A0A287ULD4, Uncharacterized protein, Hordeum vulgare

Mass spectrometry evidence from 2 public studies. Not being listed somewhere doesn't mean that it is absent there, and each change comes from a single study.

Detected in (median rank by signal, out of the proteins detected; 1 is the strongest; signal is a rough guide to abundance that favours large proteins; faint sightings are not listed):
root — no. 840 of 1900 (1 study)
root tip — no. 1200 of 3900 (1 study)
shoot — no. 1200 of 1800 (1 study)

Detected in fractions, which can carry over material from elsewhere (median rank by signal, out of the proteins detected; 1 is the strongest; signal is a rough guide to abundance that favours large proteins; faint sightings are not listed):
root tip, chromosome-depleted fraction — no. 820 of 4200 (1 study)
root tip, chromosomes — no. 780 of 3400 (1 study)